## Proteins co-purifying with FLAG-tagged HDAC1 from human HAP1 cells

HDAC1 is a class I histone deacetylase that forms the catalytic core of several co-repressor complexes in nearly all mammalian cells. C-terminally FLAG-tagged HDAC1, expressed in the near-haploid human HAP1 line, was pulled down with anti-FLAG beads. Parallel anti-FLAG pull-downs from HAP1 cells without the tagged protein served as the control, so enriched proteins are candidate HDAC1 partners.

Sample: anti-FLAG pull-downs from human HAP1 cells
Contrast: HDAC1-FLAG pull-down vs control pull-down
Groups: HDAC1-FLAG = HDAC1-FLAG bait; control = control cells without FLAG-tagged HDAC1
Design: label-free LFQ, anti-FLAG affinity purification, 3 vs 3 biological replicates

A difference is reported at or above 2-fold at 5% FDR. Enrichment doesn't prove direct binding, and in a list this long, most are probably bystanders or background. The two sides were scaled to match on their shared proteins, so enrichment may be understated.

Of 1209 proteins compared, 177 were enriched.

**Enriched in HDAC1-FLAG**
gene,name,fold,same_direction_in
GSE1,Genetic suppressor element 1,5600-fold,3/3
MBD3,Methyl-CpG-binding domain protein 3,3900-fold,3/3
MTA3,Metastasis-associated protein MTA3,3100-fold,3/3
ZNF217,Zinc finger protein 217,2800-fold,3/3
SIN3A,Paired amphipathic helix protein Sin3a,2600-fold,3/3
ARID4B,AT-rich interactive domain-containing protein 4B,2000-fold,3/3
DNTTIP1,Deoxynucleotidyltransferase terminal-interacting protein 1,2000-fold,3/3
GATAD2A,Transcriptional repressor p66-alpha,1800-fold,3/3
MIDEAS,Mitotic deacetylase-associated SANT domain protein,1600-fold,3/3
ZNF516,Zinc finger protein 516,1500-fold,3/3
SIN3B,Paired amphipathic helix protein Sin3b,1200-fold,3/3
HDAC1,Histone deacetylase 1,890-fold,3/3
MTA1,Metastasis-associated protein MTA1,730-fold,3/3
ZMYM3,Zinc finger MYM-type protein 3,690-fold,3/3
SAP130,Histone deacetylase complex subunit SAP130,670-fold,3/3
MTA2,Metastasis-associated protein MTA2,620-fold,3/3
ZMYM2,Zinc finger MYM-type protein 2,600-fold,3/3
RCOR1,REST corepressor 1,540-fold,3/3
ZNF219,Zinc finger protein 219,490-fold,3/3
KDM1A,Lysine-specific histone demethylase 1A,430-fold,3/3
CDYL,Chromodomain Y-like protein,390-fold,3/3
MGA,MAX gene-associated protein,310-fold,3/3
GATAD2B,Transcriptional repressor p66-beta,290-fold,3/3
HMG20A,High mobility group protein 20A,280-fold,3/3
CHD3,Chromodomain-helicase-DNA-binding protein 3,210-fold,3/3
ARID4A,AT-rich interactive domain-containing protein 4A,200-fold,3/3
RBBP4,Histone-binding protein RBBP4,200-fold,3/3
CHD4,Chromodomain-helicase-DNA-binding protein 4,200-fold,3/3
RBBP7,Histone-binding protein RBBP7,160-fold,3/3
CCT7,T-complex protein 1 subunit eta,130-fold,3/3
TRPS1,Zinc finger transcription factor Trps1,100-fold,3/3
EHMT2,Histone-lysine N-methyltransferase EHMT2,100-fold,3/3
FOXK2,Forkhead box protein K2,93-fold,3/3
TCP1,T-complex protein 1 subunit alpha,93-fold,3/3
CCT8,T-complex protein 1 subunit theta,91-fold,3/3
CCT6A,T-complex protein 1 subunit zeta,84-fold,3/3
CCT4,T-complex protein 1 subunit delta,83-fold,3/3
CCT2,T-complex protein 1 subunit beta,83-fold,3/3
CCT5,T-complex protein 1 subunit epsilon,82-fold,3/3
EHMT1,Histone-lysine N-methyltransferase EHMT1,71-fold,3/3
CCT3,T-complex protein 1 subunit gamma,69-fold,3/3
CTBP1,C-terminal-binding protein 1,64-fold,3/3
RCOR2,REST corepressor 2,57-fold,3/3
PFDN4,Prefoldin subunit 4,56-fold,3/3
SALL3,Sal-like protein 3,54-fold,3/3
CTBP2,C-terminal-binding protein 2,53-fold,3/3
FOXK1,Forkhead box protein K1,53-fold,3/3
ZMYND8,MYND-type zinc finger-containing chromatin reader ZMYND8,43-fold,3/3
PFDN6,Prefoldin subunit 6,40-fold,3/3
ZNF512B,Zinc finger protein 512B,35-fold,3/3
ING1,Inhibitor of growth protein 1,35-fold,3/3
GTSE1,G2 and S phase-expressed protein 1,28-fold,3/3
HDAC2,Histone deacetylase 2,27-fold,3/3
ZNF609,Zinc finger protein 609,26-fold,3/3
KPNA4,Importin subunit alpha-3,21-fold,3/3
BBX,HMG box transcription factor BBX,20-fold,3/3
PFDN1,Prefoldin subunit 1,18-fold,3/3
WDR5,WD repeat-containing protein 5,15-fold,3/3
ZNF592,Zinc finger protein 592,14-fold,3/3
EMSY,BRCA2-interacting transcriptional repressor EMSY,14-fold,3/3
VBP1,Prefoldin subunit 3,14-fold,3/3
KPNA2,Importin subunit alpha-1,13-fold,3/3
KPNA3,Importin subunit alpha-4,12-fold,3/3
NCOR1,Nuclear receptor corepressor 1,11-fold,3/3
PFDN2,Prefoldin subunit 2,10-fold,3/3
ZNF687,Zinc finger protein 687,9.9-fold,3/3
TCF20,Transcription factor 20,9.5-fold,3/3
HSPD1,"60 kDa heat shock protein, mitochondrial",8.6-fold,3/3
PAICS,Bifunctional phosphoribosylaminoimidazole carboxylase/phosphoribosylaminoimidazole succinocarboxamide synthetase,7.8-fold,3/3
WIZ,Protein Wiz,7.5-fold,3/3
PRRC2B,Protein PRRC2B,7-fold,3/3
RING1,E3 ubiquitin-protein ligase RING1,6.6-fold,3/3
NUP50,Nuclear pore complex protein Nup50,6.4-fold,3/3
KPNB1,Importin subunit beta-1,5.7-fold,3/3
HSPA8,Heat shock cognate 71 kDa protein,5.6-fold,3/3
RBM3,RNA-binding protein 3,5.4-fold,3/3
PIMREG,Protein PIMREG,5.2-fold,3/3
PKP2,Plakophilin-2,5.2-fold,3/3
RNF2,E3 ubiquitin-protein ligase RING2,5-fold,3/3
DNAJA1,DnaJ homolog subfamily A member 1,4.9-fold,3/3
BAG2,BAG family molecular chaperone regulator 2,4.9-fold,3/3
RPS27,Small ribosomal subunit protein eS27,4.5-fold,3/3
HSPH1,Heat shock protein 105 kDa,4.4-fold,3/3
TRAFD1,TRAF-type zinc finger domain-containing protein 1,4.3-fold,3/3
MAGED1,Melanoma-associated antigen D1,3.8-fold,3/3
TBL1XR1/TBL1Y/TBL1X,F-box-like/WD repeat-containing protein TBL1XR1,3.7-fold,3/3
CBX3,Chromobox protein homolog 3,3.6-fold,3/3
MAZ,Myc-associated zinc finger protein,3.6-fold,3/3
PSMD6,26S proteasome non-ATPase regulatory subunit 6,3.5-fold,3/3
SLC25A5,ADP/ATP translocase 2,3.4-fold,3/3
DCAF7,DDB1- and CUL4-associated factor 7,3.3-fold,3/3
DYNLL1/DYNLL2,"Dynein light chain 1, cytoplasmic",3.2-fold,3/3
TUBA1C,Tubulin alpha-1C chain,3.2-fold,3/3
HSPA1B/HSPA1A,Heat shock 70 kDa protein 1B,3-fold,3/3
RBIS,Ribosomal biogenesis factor,2.9-fold,3/3
PEG10,Retrotransposon-derived protein PEG10,2.9-fold,3/3
NUP153,Nuclear pore complex protein Nup153,2.8-fold,3/3
RCN2,Reticulocalbin-2,2.7-fold,3/3
AIFM1,"Apoptosis-inducing factor 1, mitochondrial",2.7-fold,3/3
H2AZ1/H2AZ2,Histone H2A.Z,2.6-fold,3/3
CNBP,CCHC-type zinc finger nucleic acid binding protein,2.6-fold,3/3
CNN2,Calponin-2,2.6-fold,3/3
SLC25A3,Solute carrier family 25 member 3,2.6-fold,3/3
EEF1A1/EEF1A1P5,Elongation factor 1-alpha 1,2.5-fold,3/3
SLC25A13,"Electrogenic aspartate/glutamate antiporter SLC25A13, mitochondrial",2.5-fold,3/3
ZNF593,Zinc finger protein 593,2.5-fold,3/3
AKAP8,A-kinase anchor protein 8,2.5-fold,3/3
USP7,Ubiquitin carboxyl-terminal hydrolase 7,2.4-fold,3/3
SLC25A6,ADP/ATP translocase 3,2.4-fold,3/3
AIMP2,Aminoacyl tRNA synthase complex-interacting multifunctional protein 2,2.3-fold,3/3
G3BP2,Ras GTPase-activating protein-binding protein 2,2.3-fold,3/3
COX5A,"Cytochrome c oxidase subunit 5A, mitochondrial",2.3-fold,3/3
TSPYL1,Testis-specific Y-encoded-like protein 1,2.3-fold,3/3
ADNP,Activity-dependent neuroprotector homeobox protein,2.2-fold,3/3
PSMC2,26S proteasome regulatory subunit 7,2.2-fold,3/3
C1QBP,"Complement component 1 Q subcomponent-binding protein, mitochondrial",2.1-fold,3/3
TRMT112,Multifunctional methyltransferase subunit TRM112-like protein,2.1-fold,3/3
HSPA5,Endoplasmic reticulum chaperone BiP,2.1-fold,3/3
GPRASP2,G-protein coupled receptor-associated sorting protein 2,2.1-fold,3/3
LARP4,La-related protein 4,2.1-fold,3/3
EMD,Emerin,2.1-fold,3/3
TIMM50,Mitochondrial import inner membrane translocase subunit TIM50,2.1-fold,3/3
ZNF787,Zinc finger protein 787,2.1-fold,3/3
DDX5,Probable ATP-dependent RNA helicase DDX5,2.1-fold,3/3
GNL2,Nucleolar GTP-binding protein 2,2.1-fold,3/3
CCDC86,Coiled-coil domain-containing protein 86,2-fold,3/3

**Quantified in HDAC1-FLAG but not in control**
symbol,name,replicates_detected
MBD2,Methyl-CpG-binding domain protein 2,3/3
MIER1,Mesoderm induction early response protein 1,3/3
RCOR3,REST corepressor 3,3/3
SAP30,Histone deacetylase complex subunit SAP30,3/3
SUDS3,Sin3 histone deacetylase corepressor complex component SDS3,3/3
SINHCAF,SIN3-HDAC complex-associated factor,3/3
TRERF1,Transcriptional-regulating factor 1,3/3
BCL11A,BCL11 transcription factor A,3/3
BRMS1,Breast cancer metastasis-suppressor 1,3/3
PHF21A,PHD finger protein 21A,3/3
RERE,Arginine-glutamic acid dipeptide repeats protein,3/3
MIER2,Mesoderm induction early response protein 2,3/3
ZNF296,Zinc finger protein 296,3/3
C16orf87,UPF0547 protein C16orf87,3/3
MIER3,Mesoderm induction early response protein 3,3/3
BRMS1L,Breast cancer metastasis-suppressor 1-like protein,3/3
KPNA1,Importin subunit alpha-5,3/3
GATAD1,GATA zinc finger domain-containing protein 1,3/3
ZHX3,Zinc fingers and homeoboxes protein 3,3/3
PCGF6,Polycomb group RING finger protein 6,3/3
PWWP2B,PWWP domain-containing protein 2B,3/3
BCL11B,B-cell lymphoma/leukemia 11B,3/3
ZNF800,Zinc finger protein 800,3/3
BAHD1,Bromo adjacent homology domain-containing 1 protein,3/3
BEND7,BEN domain-containing protein 7,3/3
ERCC6,DNA excision repair protein ERCC-6,3/3
ZEB1,Zinc finger E-box-binding homeobox 1,3/3
SQSTM1,Sequestosome-1,3/3
SALL1,Sal-like protein 1,3/3
L3MBTL2,Lethal(3)malignant brain tumor-like protein 2,3/3
MECOM,Histone-lysine N-methyltransferase MECOM,3/3
ZBTB7B,Zinc finger and BTB domain-containing protein 7B,3/3
ZHX1,Zinc fingers and homeoboxes protein 1,3/3
CDK2AP2,Cyclin-dependent kinase 2-associated protein 2,3/3
MAT2A,S-adenosylmethionine synthase isoform type-2,3/3
MLF2,Myeloid leukemia factor 2,3/3
PWWP2A,PWWP domain-containing protein 2A,3/3
SHB,SH2 domain-containing adapter protein B,3/3
HIC2,Hypermethylated in cancer 2 protein,3/3
ZNF827,Zinc finger protein 827,3/3
SAP30L,Histone deacetylase complex subunit SAP30L,3/3
TFDP1,Transcription factor Dp-1,3/3
ZNF608,Zinc finger protein 608,3/3
ZBTB2,Zinc finger and BTB domain-containing protein 2,3/3
MAX,Protein max,3/3
MARK4,MAP/microtubule affinity-regulating kinase 4,3/3
OGT,UDP-N-acetylglucosamine--peptide N-acetylglucosaminyltransferase 110 kDa subunit,3/3
SFMBT1,Scm-like with four MBT domains protein 1,3/3
PROX1,Prospero homeobox protein 1,3/3
ZNF281,Zinc finger protein 281,3/3
CDC20,Cell division cycle protein 20 homolog,3/3

GSE1, a protein with little prior link to HDAC1, ranks first, ahead of the known complexes. Nearly all of the other most enriched proteins belong to established HDAC1 assemblies: NuRD (MTA1–3, MBD2/3, GATAD2A/B, CHD3/4, RBBP4/7), SIN3 (SIN3A/B, SAP130, ARID4A/B, SUDS3, SAP30, BRMS1), CoREST (RCOR1–3, KDM1A, HMG20A, PHF21A) and MiDAC (MIDEAS, DNTTIP1). Zinc-finger proteins such as ZNF217, ZMYM2/3 and ZNF516 also co-purify.